# bgs3 – 1,3-beta-glucan synthase component bgs3, Schizosaccharomyces pombe

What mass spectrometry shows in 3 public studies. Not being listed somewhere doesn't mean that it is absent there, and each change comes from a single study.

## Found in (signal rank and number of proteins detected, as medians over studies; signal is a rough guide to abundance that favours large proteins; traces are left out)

cultured cells; rank 680 of 3000 (2 studies, 610 to 750)

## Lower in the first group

Schizosaccharomyces pombe whole-cell lysates; phosphate-free medium for 8 h vs before starvation: 1.5-fold
Schizosaccharomyces pombe whole-cell lysates; phosphate-free medium for 12 h vs before starvation: 1.6-fold
Schizosaccharomyces pombe whole-cell lysates; phosphate-free medium for 24 h vs before starvation: 2.1-fold